tRNA (guanine-N(1)-)-methyltransferase (trmD) in Pseudomonas putida

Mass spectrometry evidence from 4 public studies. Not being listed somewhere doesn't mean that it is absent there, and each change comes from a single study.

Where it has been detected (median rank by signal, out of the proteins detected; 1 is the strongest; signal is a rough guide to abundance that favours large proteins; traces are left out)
• cultured cells; rank 2000 of 3200 (2 studies, 1800 to 2200)

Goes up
• Pseudomonas putida KT2440 strain HGL0638 cultured in M9 glucose medium | isoprenol vs no isoprenol | 3.1-fold (n=3)

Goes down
• Pseudomonas putida KT2440 engineered strain 2595 | 48 h vs 8 h in deepwell plates | 1.8-fold (n=3)